**Chlorocebus sabaeus EPS15L1 Epidermal growth factor receptor pathway substrate 15 like 1 [A0A0D9R0C7]**

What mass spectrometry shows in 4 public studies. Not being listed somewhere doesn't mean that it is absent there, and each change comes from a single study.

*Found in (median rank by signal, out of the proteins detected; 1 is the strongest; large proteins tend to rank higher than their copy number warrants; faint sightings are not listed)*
Vero E6 cells (Chlorocebus sabaeus with Severe acute respiratory syndrome coronavirus 2)	no. 950 of 4400 (3 studies, 920 to 2200)
Vero E6 cells	no. 1000 of 5100 (2 studies)
COS-7 cells	no. 1700 of 7900 (1 study)